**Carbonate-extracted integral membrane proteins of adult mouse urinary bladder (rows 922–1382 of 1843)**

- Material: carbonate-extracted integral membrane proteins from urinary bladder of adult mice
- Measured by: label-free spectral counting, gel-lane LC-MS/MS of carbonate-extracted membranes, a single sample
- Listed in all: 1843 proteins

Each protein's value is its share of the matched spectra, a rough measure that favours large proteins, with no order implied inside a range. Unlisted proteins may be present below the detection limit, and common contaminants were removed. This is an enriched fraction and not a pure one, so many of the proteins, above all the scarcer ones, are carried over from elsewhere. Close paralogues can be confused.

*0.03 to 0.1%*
gene_name,protein
Acot9,"Acyl-coenzyme A thioesterase 9, mitochondrial"
Lpcat3,Lysophospholipid acyltransferase 5
Mdh1,"Malate dehydrogenase, cytoplasmic"
Niban2,Protein Niban 2
Odr4,Protein odr-4 homolog
Sorl1,Sortilin-related receptor

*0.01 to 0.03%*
symbol,protein
Abca9,ATP-binding cassette sub-family A member 9
Abcb10,"ATP-binding cassette sub-family B member 10, mitochondrial"
Abcb8,Mitochondrial potassium channel ATP-binding subunit
Abcd1,ATP-binding cassette sub-family D member 1
Abo,Histo-blood group ABO system transferase
Acaa1a,"3-ketoacyl-CoA thiolase A, peroxisomal"
Acaca,Acetyl-CoA carboxylase 1
Acad11,Acyl-CoA dehydrogenase family member 11
Acadsb,"Short/branched chain specific acyl-CoA dehydrogenase, mitochondrial"
Acbd5,Acyl-CoA-binding domain-containing protein 5
Acox1,Peroxisomal acyl-coenzyme A oxidase 1
Acta1,"Actin, alpha skeletal muscle"
Actr1a,Alpha-centractin
Adam17,Disintegrin and metalloproteinase domain-containing protein 17
Adck5,Uncharacterized aarF domain-containing protein kinase 5
Adgre5,Adhesion G protein-coupled receptor E5
Agpat1,1-acyl-sn-glycerol-3-phosphate acyltransferase alpha
Agpat4,1-acyl-sn-glycerol-3-phosphate acyltransferase delta
Ahcy,Adenosylhomocysteinase
Ak2,"Adenylate kinase 2, mitochondrial"
Akap1,"A-kinase anchor protein 1, mitochondrial"
Akap12,A-kinase anchor protein 12
Akr1a1,Aldo-keto reductase family 1 member A1
Aldh18a1,Delta-1-pyrroline-5-carboxylate synthase
Aldh9a1,4-trimethylaminobutyraldehyde dehydrogenase
Alg10b,"Dol-P-Glc:Glc(2)Man(9)GlcNAc(2)-PP-Dol alpha-1,2-glucosyltransferase"
Alg11,"GDP-Man:Man(3)GlcNAc(2)-PP-Dol alpha-1,2-mannosyltransferase"
Apoa4,Apolipoprotein A-IV
Apoo,MICOS complex subunit Mic26
Arf4,ADP-ribosylation factor 4
Arhgdia,Rho GDP-dissociation inhibitor 1
Arl6ip1,ADP-ribosylation factor-like protein 6-interacting protein 1
Arl6ip5,PRA1 family protein 3
Arpc2,Actin-related protein 2/3 complex subunit 2
Ass1,Argininosuccinate synthase
Atl1,Atlastin-1
Atl2,Atlastin-2
Atp1a2,Sodium/potassium-transporting ATPase subunit alpha-2
Atp5f1d,"ATP synthase F(1) complex subunit delta, mitochondrial"
Atp5mk,"ATP synthase F(0) complex subunit k, mitochondrial"
Atp6ap1,V-type proton ATPase subunit S1
Bag3,BAG family molecular chaperone regulator 3
Bak1,Bcl-2 homologous antagonist/killer
Bphl,Serine hydrolase BPHL
Bpnt1,"3'(2'),5'-bisphosphate nucleotidase 1"
C1qbp,"Complement component 1 Q subcomponent-binding protein, mitochondrial"
Cadm3,Cell adhesion molecule 3
Calm1,Calmodulin-1
Camk2a,Calcium/calmodulin-dependent protein kinase type II subunit alpha
Camk2b,Calcium/calmodulin-dependent protein kinase type II subunit beta
Capza2,F-actin-capping protein subunit alpha-2
Capzb,F-actin-capping protein subunit beta
Card19,Caspase recruitment domain-containing protein 19
Cav2,Caveolin-2
Ccdc127,Coiled-coil domain-containing protein 127
Cd151,CD151 antigen
Cd47,Leukocyte surface antigen CD47
Cd55,"Complement decay-accelerating factor, GPI-anchored"
Cd63,CD63 antigen
Cdc42,Cell division control protein 42 homolog
Cdc42bpb,Serine/threonine-protein kinase MRCK beta
Cdebp,Amyloid beta precursor like protein 2
Cdh1,Cadherin-1
Cdipt,CDP-diacylglycerol--inositol 3-phosphatidyltransferase
Cers2,Ceramide synthase 2
Cers3,Ceramide synthase 3
Cisd2,CDGSH iron-sulfur domain-containing protein 2
Clic1,Chloride intracellular channel protein 1
Clptm1l,Lipid scramblase CLPTM1L
Clu,Clusterin
Cntfr,Ciliary neurotrophic factor receptor subunit alpha
Comtd1,Catechol O-methyltransferase domain-containing protein 1
Copg1,Coatomer subunit gamma-1
Coro1a,Coronin-1A
Cox20,"Cytochrome c oxidase assembly protein COX20, mitochondrial"
Cox7a2,"Cytochrome c oxidase subunit 7A2, mitochondrial"
Cpne3,Copine-3
Cpt1b,"Carnitine O-palmitoyltransferase 1, muscle isoform"
Cr1l,Complement component receptor 1-like protein
Creld1,Protein disulfide isomerase Creld1
Ctnnal1,Alpha-catulin
Cttn,Src substrate cortactin
Cul1,Cullin-1
Cybc1,Cytochrome b-245 chaperone 1
Cyfip2,Cytoplasmic FMR1-interacting protein 2
Cyp27a1,"Sterol 26-hydroxylase, mitochondrial"
Cyp2d22,Cytochrome P450
Dad1,Dolichyl-diphosphooligosaccharide--protein glycosyltransferase subunit DAD1
Dag1,Dystroglycan 1
Daglb,Diacylglycerol lipase-beta
Ddrgk1,DDRGK domain-containing protein 1
Ddx1,ATP-dependent RNA helicase DDX1
Derl1,Derlin-1
Dgat1,Diacylglycerol O-acyltransferase 1
Dhcr24,Delta(24)-sterol reductase
Dhodh,"Dihydroorotate dehydrogenase (quinone), mitochondrial"
Dhrs4,Dehydrogenase/reductase SDR family member 4
Dlg1,Disks large homolog 1
Dnaja1,DnaJ homolog subfamily A member 1
Dnaja3,"DnaJ homolog subfamily A member 3, mitochondrial"
Dnajc5,DnaJ homolog subfamily C member 5
Dnm1,Dynamin-1
Dnm2,Dynamin-2
Dync1li1,Cytoplasmic dynein 1 light intermediate chain 1
Dync1li2,Cytoplasmic dynein 1 light intermediate chain 2
Ece1,Endothelin-converting enzyme 1
Ech1,"Delta(3,5)-Delta(2,4)-dienoyl-CoA isomerase, mitochondrial"
Ei24,Etoposide-induced protein 2.4
Eif2s3x,"Eukaryotic translation initiation factor 2 subunit 3, X-linked"
Eif3b,Eukaryotic translation initiation factor 3 subunit B
Eif3e,Eukaryotic translation initiation factor 3 subunit E
Eif3l,Eukaryotic translation initiation factor 3 subunit L
Eif4g1,Eukaryotic translation initiation factor 4 gamma 1
Elmod2,ELMO domain-containing protein 2
Emc2,ER membrane protein complex subunit 2
Emc8,ER membrane protein complex subunit 8
Eml1,Echinoderm microtubule-associated protein-like 1
Eml2,Echinoderm microtubule-associated protein-like 2
Enpp1,Ectonucleotide pyrophosphatase/phosphodiesterase family member 1
Enpp4,Bis(5'-adenosyl)-triphosphatase enpp4
Epb41,Protein 4.1
Epb41l3,Band 4.1-like protein 3
Epcam,Epithelial cell adhesion molecule
Epx,Eosinophil peroxidase
Erbin,Erbin
Erlec1,Endoplasmic reticulum lectin 1
Erp44,Endoplasmic reticulum resident protein 44
Fads1,Acyl-CoA (8-3)-desaturase
Fam20b,Glycosaminoglycan xylosylkinase
Fam210a,Protein FAM210A
Fam234a,Protein FAM234A
Far1,Fatty acyl-CoA reductase 1
Fbln1,Fibulin-1
Fbln5,Fibulin-5
Fcgrt,IgG receptor FcRn large subunit p51
Fis1,Mitochondrial fission 1 protein
Fkbp8,Peptidyl-prolyl cis-trans isomerase FKBP8
Fth1,Ferritin heavy chain
Ftl1,Ferritin light chain 1
G6pc3,Glucose-6-phosphatase 3
Galnt16,Polypeptide N-acetylgalactosaminyltransferase 16
Galnt7,N-acetylgalactosaminyltransferase 7
Gatd3,"Glutamine amidotransferase-like class 1 domain-containing protein 3, mitochondrial"
Gdpd1,Lysophospholipase D GDPD1
Ggcx,Vitamin K-dependent gamma-carboxylase
Ghdc,GH3 domain-containing protein
Ghitm,Growth hormone-inducible transmembrane protein
Gk,Glycerol kinase
Glod4,Glyoxalase domain-containing protein 4
Gm49368,"Predicted gene, 49368"
Gnpat,Dihydroxyacetone phosphate acyltransferase
Got1,"Aspartate aminotransferase, cytoplasmic"
Gpa33,Cell surface A33 antigen
Gpm6a,Neuronal membrane glycoprotein M6-a
Gpx1,Glutathione peroxidase 1
Gpx4,Phospholipid hydroperoxide glutathione peroxidase GPX4
Gsr,"Glutathione reductase, mitochondrial"
Gsta3,Glutathione S-transferase A3
Gsto1,Glutathione S-transferase omega-1
Gstp1,Glutathione S-transferase P 1
H1-0,Histone H1.0
H1-2,Histone H1.2
H2ac4,Histone H2A type 1-B
H2az1,Histone H2A.Z
H3c2,Histone H3.2
Hibch,"3-hydroxyisobutyryl-CoA hydrolase, mitochondrial"
Hip1r,Huntingtin-interacting protein 1-related protein
Hmgcl,"Hydroxymethylglutaryl-CoA lyase, mitochondrial"
Hmgcs2,"Hydroxymethylglutaryl-CoA synthase, mitochondrial"
Hnrnpa2b1,Heterogeneous nuclear ribonucleoproteins A2/B1
Hnrnpk,Heterogeneous nuclear ribonucleoprotein K
Hpx,Hemopexin
Hras,GTPase HRas
Hspa12a,Heat shock 70 kDa protein 12A
Hspa4,Heat shock 70 kDa protein 4
Hspe1,"10 kDa heat shock protein, mitochondrial"
Htatip2,Protein HTATIP2
Icam1,Intercellular adhesion molecule 1
Idh3b,Isocitrate dehydrogenase
Idh3g,"Isocitrate dehydrogenase [NAD] subunit gamma 1, mitochondrial"
Ifitm3,Interferon-induced transmembrane protein 3
Ighm,Immunoglobulin heavy constant mu
Igtp,Immunity-related GTPase family M protein 3
Il6st,Interleukin-6 receptor subunit beta
Inmt,Indolethylamine N-methyltransferase
Ipo5,Importin-5
Itga9,Integrin alpha-9
Itgb5,Integrin beta-5
Itm2b,Integral membrane protein 2B
Jak1,Tyrosine-protein kinase JAK1
Jam3,Junctional adhesion molecule C
Kcnma1,Calcium-activated potassium channel subunit alpha-1
Kdelr2,ER lumen protein-retaining receptor 2
Kiaa2013,Uncharacterized protein KIAA2013
L1cam,Neural cell adhesion molecule L1
Lamp1,Lysosome-associated membrane glycoprotein 1
Lamtor1,Ragulator complex protein LAMTOR1
Lap3,Cytosol aminopeptidase
Lgals1,Galectin-1
Lima1,LIM domain and actin-binding protein 1
Lims2,LIM and senescent cell antigen-like-containing domain protein 2
Lipe,Hormone-sensitive lipase
Lmf1,Lipase maturation factor 1
Lnpk,Endoplasmic reticulum junction formation protein lunapark
Lpgat1,Acyl-CoA:lysophosphatidylglycerol acyltransferase 1
Lrrc1,Leucine-rich repeat-containing protein 1
Lrrc8a,Volume-regulated anion channel subunit LRRC8A
Lrrn4,Leucine-rich repeat neuronal protein 4
Lss,Lanosterol synthase
Ltbp4,Latent-transforming growth factor beta-binding protein 4
Ly6c1,Lymphocyte antigen 6C1
Ly6d,Lymphocyte antigen 6D
Maip1,"m-AAA protease-interacting protein 1, mitochondrial"
Map4,Microtubule-associated protein 4
Map7d1,MAP7 domain-containing protein 1
Mapk1,Mitogen-activated protein kinase 1
Mapk3,Mitogen-activated protein kinase 3
Marchf5,E3 ubiquitin-protein ligase MARCHF5
Marveld1,MARVEL domain-containing protein 1
Matn2,Matrilin-2
Mboat7,Membrane-bound acylglycerophosphatidylinositol O-acyltransferase MBOAT7
Mcpt4,Mast cell protease 4
Mcur1,Mitochondrial calcium uniporter regulator 1
Mfge8,Lactadherin
Mgat2,"Alpha-1,6-mannosyl-glycoprotein 2-beta-N-acetylglucosaminyltransferase"
Mgl2,Macrophage galactose N-acetyl-galactosamine specific lectin 2
Mmut,"Methylmalonyl-CoA mutase, mitochondrial"
Mospd2,Motile sperm domain-containing protein 2
Mpc1,Mitochondrial pyruvate carrier 1
Mrgprf,Mas-related G-protein coupled receptor member F
Mrpl12,Large ribosomal subunit protein bL12m
Mthfd1,"C-1-tetrahydrofolate synthase, cytoplasmic"
Mug1,Murinoglobulin-1
Myh14,Myosin-14
Myo5a,Unconventional myosin-Va
Naxe,NAD(P)H-hydrate epimerase
Nceh1,Neutral cholesterol ester hydrolase 1
Ncl,Nucleolin
Ncstn,Nicastrin
Ndrg2,Protein NDRG2
Ndufa11,NADH dehydrogenase [ubiquinone] 1 alpha subcomplex subunit 11
Ndufa2,NADH dehydrogenase [ubiquinone] 1 alpha subcomplex subunit 2
Ndufa7,NADH dehydrogenase [ubiquinone] 1 alpha subcomplex subunit 7
Ndufab1,"Acyl carrier protein, mitochondrial"
Ndufaf2,NADH dehydrogenase [ubiquinone] 1 alpha subcomplex assembly factor 2
Ndufb11,"NADH dehydrogenase [ubiquinone] 1 beta subcomplex subunit 11, mitochondrial"
Ndufb3,NADH dehydrogenase [ubiquinone] 1 beta subcomplex subunit 3
Ndufv3,"NADH dehydrogenase [ubiquinone] flavoprotein 3, mitochondrial"
Nfs1,Cysteine desulfurase
Nme3,Nucleoside diphosphate kinase 3
Npepps,Puromycin-sensitive aminopeptidase
Nqo1,NAD(P)H dehydrogenase [quinone] 1
Opa3,Optic atrophy 3 protein homolog
Os9,Protein OS-9
Osbpl8,Oxysterol-binding protein-related protein 8
Oxsr1,Serine/threonine-protein kinase OSR1
Pals2,Protein PALS2
Park7,Parkinson disease protein 7 homolog
Pcbp1,Poly(rC)-binding protein 1
Pccb,"Propionyl-CoA carboxylase beta chain, mitochondrial"
Pdgfrb,Platelet-derived growth factor receptor beta
Pdhx,"Pyruvate dehydrogenase protein X component, mitochondrial"
Pdk3,"[Pyruvate dehydrogenase (acetyl-transferring)] kinase isozyme 3, mitochondrial"
Pdlim5,PDZ and LIM domain protein 5
Pex3,Peroxisomal biogenesis factor 3
Pfkl,"ATP-dependent 6-phosphofructokinase, liver type"
Pgam2,Phosphoglycerate mutase 2
Pitrm1,"Presequence protease, mitochondrial"
Pla2r1,Secretory phospholipase A2 receptor
Plcd1,"1-phosphatidylinositol 4,5-bisphosphate phosphodiesterase delta-1"
Plg,Plasminogen
Plgrkt,Plasminogen receptor (KT)
Plin3,Perilipin-3
Plpp1,Phospholipid phosphatase 1
Plpp3,Phospholipid phosphatase 3
Plvap,Plasmalemma vesicle-associated protein
Plxdc2,Plexin domain-containing protein 2
Plxna1,Plexin-A1
Pm20d1,N-fatty-acyl-amino acid synthase/hydrolase PM20D1
Pmpca,Mitochondrial-processing peptidase subunit alpha
Pof1b,Protein POF1B
Popdc1,Popeye domain-containing protein 1
Popdc2,Popeye domain-containing protein 2
Ppib,Peptidyl-prolyl cis-trans isomerase B
Ppic,Peptidyl-prolyl cis-trans isomerase C
Ppp2cb,Serine/threonine-protein phosphatase 2A catalytic subunit beta isoform
Ppt1,Palmitoyl-protein thioesterase 1
Prdx4,Peroxiredoxin-4
Prdx6,Peroxiredoxin-6
Prg2,Bone marrow proteoglycan
Prkag1,5'-AMP-activated protein kinase subunit gamma-1
Prkar1a,cAMP-dependent protein kinase type I-alpha regulatory subunit
Prkca,Protein kinase C alpha type
Prkcsh,Glucosidase 2 subunit beta
Prodh,"Proline dehydrogenase 1, mitochondrial"
Psma1,Proteasome subunit alpha type-1
Psma4,Proteasome subunit alpha type-4
Psmc4,26S proteasome regulatory subunit 6B
Psmc5,26S proteasome regulatory subunit 8
Psmd2,26S proteasome non-ATPase regulatory subunit 2
Psmd3,26S proteasome non-ATPase regulatory subunit 3
Psmd7,26S proteasome non-ATPase regulatory subunit 7
Ptbp1,Polypyrimidine tract-binding protein 1
Ptges2,Prostaglandin E synthase 2
Ptgr3,Prostaglandin reductase-3
Ptrh2,"Peptidyl-tRNA hydrolase 2, mitochondrial"
Pttg1ip,Pituitary tumor-transforming gene 1 protein-interacting protein
Pycr2,Pyrroline-5-carboxylate reductase 2
Rab11fip1,Rab11 family-interacting protein 1
Rab12,Ras-related protein Rab-12
Rab22a,Ras-related protein Rab-22A
Rack1,Small ribosomal subunit protein RACK1
Ralb,Ras-related protein Ral-B
Ran,GTP-binding nuclear protein Ran
Rars1,"Arginine--tRNA ligase, cytoplasmic"
Rcn2,Reticulocalbin-2
Rdh11,Retinol dehydrogenase 11
Rdh12,Retinol dehydrogenase 12
Reep5,Receptor expression-enhancing protein 5
Rer1,Protein RER1
Rmdn2,Regulator of microtubule dynamics protein 2
Rock2,Rho-associated protein kinase 2
Rp2,Protein XRP2
Rpl11,Large ribosomal subunit protein uL5
Rpl12,Large ribosomal subunit protein uL11
Rpl14,Large ribosomal subunit protein eL14
Rpl23a,Large ribosomal subunit protein uL23
Rpl24,Large ribosomal subunit protein eL24
Rpl27,Large ribosomal subunit protein eL27
Rpl27a,Large ribosomal subunit protein uL15
Rpl29,Large ribosomal subunit protein eL29
Rpl30,Large ribosomal subunit protein eL30
Rpl32,Large ribosomal subunit protein eL32
Rpl34,Large ribosomal subunit protein eL34
Rpl35,Large ribosomal subunit protein uL29
Rpl9,Large ribosomal subunit protein uL6
Rplp2,Large ribosomal subunit protein P2
Rps15,Small ribosomal subunit protein uS19
Rps16,Small ribosomal subunit protein uS9
Rps8,Small ribosomal subunit protein eS8
Rpsa,Small ribosomal subunit protein uS2
Rras2,Ras-related protein R-Ras2
Rtn2,Reticulon-2
Rtn3,Reticulon-3
Rusf1,RUS family member 1
S100a6,Protein S100-A6
Scamp1,Secretory carrier-associated membrane protein 1
Scamp2,Secretory carrier-associated membrane protein 2
Sco1,"Protein SCO1 homolog, mitochondrial"
Scrib,Protein scribble homolog
Sdhd,"Succinate dehydrogenase [ubiquinone] cytochrome b small subunit, mitochondrial"
Sdr39u1,Epimerase family protein SDR39U1
Sec23a,Protein transport protein Sec23A
Sec63,Translocation protein SEC63 homolog
Selenbp1,Methanethiol oxidase
Septin11,Septin-11
Septin8,Septin-8
Septin9,Septin-9
Serpina1a,Alpha-1-antitrypsin 1-1
Serpina1b,Alpha-1-antitrypsin 1-2
Sfn,14-3-3 protein sigma
Sgcb,Beta-sarcoglycan
Slc12a9,Solute carrier family 12 member 9
Slc14a1,Urea transporter 1
Slc1a5,Neutral amino acid transporter B(0)
Slc25a22,Mitochondrial glutamate carrier 1
Slc25a23,Mitochondrial adenyl nucleotide antiporter SLC25A23
Slc25a35,Solute carrier family 25 member 35
Slc25a42,Mitochondrial coenzyme A transporter SLC25A42
Slc25a51,Mitochondrial nicotinamide adenine dinucleotide transporter SLC25A51
Slc29a1,Equilibrative nucleoside transporter 1
Slc2a4,"Solute carrier family 2, facilitated glucose transporter member 4"
Slc33a1,Acetyl-coenzyme A transporter 1
Slc9a1,Sodium/hydrogen exchanger 1
Smdt1,"Essential MCU regulator, mitochondrial"
Smpd4,Sphingomyelin phosphodiesterase 4
Sntg2,Gamma-2-syntrophin
Snx2,Sorting nexin-2
Snx6,Sorting nexin-6
Sorbs2,Sorbin and SH3 domain-containing protein 2
Spcs3,Signal peptidase complex subunit 3
Spg7,Mitochondrial inner membrane m-AAA protease component paraplegin
Sptlc2,Serine palmitoyltransferase 2
Src,Proto-oncogene tyrosine-protein kinase Src
Srd5a1,3-oxo-5-alpha-steroid 4-dehydrogenase 1
Ssr4,Translocon-associated protein subunit delta
Steap4,Metalloreductase STEAP4
Sts,Steryl-sulfatase
Stx18,Syntaxin-18
Stx4,Syntaxin-4
Stx7,Syntaxin-7
Stx8,Syntaxin-8
Stxbp2,Syntaxin-binding protein 2
Stxbp3,Syntaxin-binding protein 3
Suclg1,"Succinate--CoA ligase [ADP/GDP-forming] subunit alpha, mitochondrial"
Suox,"Sulfite oxidase, mitochondrial"
Synj2bp,Synaptojanin-2-binding protein
Sytl1,Synaptotagmin-like protein 1
Sytl2,Synaptotagmin-like protein 2
Taldo1,Transaldolase
Tamm41,"Phosphatidate cytidylyltransferase, mitochondrial"
Tardbp,TAR DNA-binding protein 43
Tcirg1,V-type proton ATPase subunit a
Tex264,Testis-expressed protein 264 homolog
Tfrc,Transferrin receptor protein 1
Tgoln1,Trans-Golgi network integral membrane protein 1
Tha1,L-threonine aldolase
Them6,Protein THEM6
Timm44,Mitochondrial import inner membrane translocase subunit TIM44
Tjp1,Tight junction protein 1
Tjp2,Tight junction protein 2
Tlr3,Toll-like receptor 3
Tmed5,Transmembrane emp24 domain-containing protein 5
Tmem109,Voltage-gated monoatomic cation channel TMEM109
Tmem126a,Transmembrane protein 126A
Tmem143,Transmembrane protein 143
Tmem245,Transmembrane protein 245
Tmem33,Transmembrane protein 33
Tmem38a,Trimeric intracellular cation channel type A
Tmem38b,Trimeric intracellular cation channel type B
Tmem63a,Mechanosensitive cation channel TMEM63A
Tmem63b,Mechanosensitive cation channel TMEM63B
Tmx1,Thioredoxin-related transmembrane protein 1
Tmx2,Thioredoxin-related transmembrane protein 2
Tns2,Tensin-2
Tomm20,Mitochondrial import receptor subunit TOM20 homolog
Tomm22,Mitochondrial import receptor subunit TOM22 homolog
Tor1aip2,Torsin-1A-interacting protein 2
Tor4a,Torsin-4A
Tpd52l2,Tumor protein D54
Tpm2,Tropomyosin beta chain
Trabd,TraB domain-containing protein
Tram1,Translocating chain-associated membrane protein 1
Trap1,"Heat shock protein 75 kDa, mitochondrial"
Trp53i11,Tumor protein p53-inducible protein 11
Ttc38,Tetratricopeptide repeat protein 38
Tuba4a,Tubulin alpha-4A chain
Tubb2a,Tubulin beta-2A chain
Tubb3,Tubulin beta-3 chain
Tusc3,Dolichyl-diphosphooligosaccharide--protein glycosyltransferase subunit TUSC3
Twf1,Twinfilin-1
Ube2n,Ubiquitin-conjugating enzyme E2 N
Ucp1,Mitochondrial brown fat uncoupling protein 1
Ufsp2,Ufm1-specific protease 2
Ugt1a6b,UDP-glucuronosyltransferase
Use1,Vesicle transport protein USE1
Usp5,Ubiquitin carboxyl-terminal hydrolase 5
Vamp8,Vesicle-associated membrane protein 8
Vars1,Valine--tRNA ligase
Vkorc1l1,Vitamin K epoxide reductase complex subunit 1-like protein 1
Wls,Protein wntless homolog
Xpnpep2,Xaa-Pro aminopeptidase 2
Yme1l1,ATP-dependent zinc metalloprotease YME1L1
Ywhaq,14-3-3 protein theta
Zfpl1,Zinc finger protein-like 1